**Equus caballus MRPL4 – mitochondrial ribosomal protein L4**

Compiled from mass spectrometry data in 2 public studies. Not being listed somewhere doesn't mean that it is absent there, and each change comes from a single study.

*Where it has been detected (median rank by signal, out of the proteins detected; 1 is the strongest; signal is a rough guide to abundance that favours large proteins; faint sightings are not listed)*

• left ventricle	rank 1400 of 3600 (2 studies, 1200 to 1700)
• right atrium	rank 1600 of 3900 (2 studies, 1100 to 2000)
• left atrium	rank 1600 of 3800 (2 studies, 1100 to 2000)
• right ventricle	rank 1900 of 4600 (1 study)